ITSN1 (Intersectin 1), Sus scrofa [A0A5G2QFN5]

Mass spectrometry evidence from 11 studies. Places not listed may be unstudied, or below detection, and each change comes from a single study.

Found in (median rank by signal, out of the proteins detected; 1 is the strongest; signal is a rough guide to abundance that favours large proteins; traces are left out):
- cerebral cortex; no. 1100 of 4600 (1 study)
- pancreatic ductal organoids; no. 1700 of 8300 (1 study)
- anterior pituitary cells; no. 1600 of 6400 (1 study)
- caudate nucleus; no. 1500 of 5100 (1 study)
- endometrium; no. 1600 of 5100 (1 study)
- ileum; no. 1700 of 3300 (1 study)
- lung; no. 2600 of 6100 (1 study)
- lung lower lobe; no. 2000 of 3200 (1 study)
- kidney; no. 2200 of 3300 (1 study)
- lung; no. 2800 of 4600 (1 study)
- right ventricle; no. 3100 of 5000 (1 study)
- left atrium; no. 3200 of 5200 (1 study)
- right atrium; no. 3300 of 5200 (1 study)
- left ventricle; no. 3400 of 5000 (1 study)
- longissimus dorsi muscle; no. 3400 of 5100 (1 study)